VC_0930 Hemolysin-related protein, Vibrio cholerae

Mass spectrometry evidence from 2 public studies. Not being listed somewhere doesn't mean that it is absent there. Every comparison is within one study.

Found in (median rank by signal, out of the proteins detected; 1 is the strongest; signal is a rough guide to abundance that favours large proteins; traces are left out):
  cultured cells	rank 770 of 2200 (1 study)

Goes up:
  rssP::kan mutant vs wild type [isolated membrane fraction of Vibrio cholerae N16961 grown in LB broth]: 43x (n=2)
  luxO and hapR double knockout vs luxO knockout [Vibrio cholerae cells]: 5.4x (n=4)

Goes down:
  rpoN knockout vs wild type [Vibrio cholerae cells]: 1.3x (n=4)